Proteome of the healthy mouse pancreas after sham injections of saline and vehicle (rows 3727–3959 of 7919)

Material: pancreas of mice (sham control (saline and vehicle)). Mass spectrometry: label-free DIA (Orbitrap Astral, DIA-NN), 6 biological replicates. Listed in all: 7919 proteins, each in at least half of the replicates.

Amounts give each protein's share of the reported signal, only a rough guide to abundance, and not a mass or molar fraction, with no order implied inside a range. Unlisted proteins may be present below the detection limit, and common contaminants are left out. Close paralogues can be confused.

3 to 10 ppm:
* Abhd5
* Acsl5
* Adprm
* Agfg1
* Agl
* Agrn
* Akap10
* Aldh1a2
* Alkbh6
* Ambp
* Ankfy1
* Ankzf1
* Ano6
* Arl6ip1
* Arl8a
* Atad1
* Ate1
* Atg101
* Atp11c
* Bag1
* Brk1
* C8b
* Ca9
* Cab39l
* Cacfd1
* Cars2
* Casp8
* Cav2
* Cbfb
* Cbr3
* Ccdc12
* Ccdc149
* Ccdc86
* Cd276
* Cdo1
* Cds2
* Cep170b
* Chd8
* Cherp
* Ciao1
* Cldn8
* Cmtr1
* Cnn2
* Cnot9
* Commd5
* Cpsf3
* Crppa
* Cryl1
* Csnk1d
* Ctss
* Cyria
* Dennd11
* Dennd2b
* Dennd2d
* Dhfr
* Dnajc13
* Dnajc2
* Dnajc9
* Emg1
* Epm2aip1
* Esrp2
* Exoc1
* Exosc7
* Exosc9
* Fads6
* Fam241a
* Fkbp9
* Flnc
* Ftsj3
* Fundc1
* Galt
* Gatb
* Gbp5
* Gcc1
* Ghdc
* Glrx2
* Gnptg
* Gpr89
* Grk6
* Grsf1
* Gsta4
* Gstm3
* Gusb
* Gvin1
* Hdac1
* Hdhd5
* Herc4
* Hmgcs2
* Hnrnph3
* Iap
* Ifi205a
* Ift20
* Igkv1-117
* Il1rap
* Ilkap
* Inf2
* Irgm2
* Itih3
* Kif3b
* Klkb1
* Krr1
* Lamtor2
* Lars2
* Lgalsl
* Lsm3
* Lsm8
* Magi3
* Mak16
* Mcat
* Mcur1
* Mfap1a/Mfap1b
* Mgmt
* Mib1
* Mrpl40
* Mrpl43
* Mrpl45
* Mrps12
* Mrps14
* Mtch1
* Mtg1
* Mthfr
* Mtmr2
* Mttp
* Nanp
* Ncbp1
* Ndrg2
* Nectin2
* Ngp
* Nkrf
* Nob1
* Noc2l
* Ntpcr
* Nudt19
* Nup35
* Nup37
* Oard1
* Ogg1
* Ormdl2
* Osgep
* Otud4
* P06344, H-2 class II histocompatibility antigen, A-U beta chain
* P10404, MLV-related proviral Env polyprotein
* Paip2
* Parl
* Pcsk1
* Pctp
* Pfn2
* Pgam5
* Pgm2l1
* Pkp3
* Plxnd1
* Pofut2
* Ppbp
* Ppp1r9b
* Ppp2r5e
* Ppt2
* Prkaa2
* Prkcd
* Psmb8
* Ptpmt1
* Ptprj
* Pum2
* Pus10
* Q3TQI7, Splicing factor C9orf78 homolog
* Rab39b
* Rab43
* Rab8b
* Rac2
* Rbm10
* Rbm7
* Rdh13
* Rnf123
* Rogdi
* Rpl7l1
* Rps6ka4
* Rrp1
* Rrp12
* S100a4
* Saraf
* Sec22a
* Sergef
* Serpind1
* Sigirr
* Slc25a16
* Slc25a51
* Slc44a1
* Slc44a3
* Slc9a1
* Smarca4
* Smg1
* Snca
* Snx14
* Snx4
* Snx7
* Sod3
* Sphk2
* Spryd7
* Srgap2
* Stxbp6
* Susd2
* Syap1
* Sympk
* Sys1
* Tap1
* Tapbp
* Tcof1
* Tent5c
* Tgfbi
* Thbs1
* Tmem106b
* Tmem131
* Tmem65
* Tmf1
* Tmod2
* Tra2a
* Trip4
* Trrap
* Tspo
* Twf2
* Usp46
* Utp14a
* Utp15
* Vipas39
* Vps18
* Vrk2
* Was
* Wipi2
* Xpo5
* Zc3h18
* Zcchc8
* Zfand6
* Znf598
* Znf622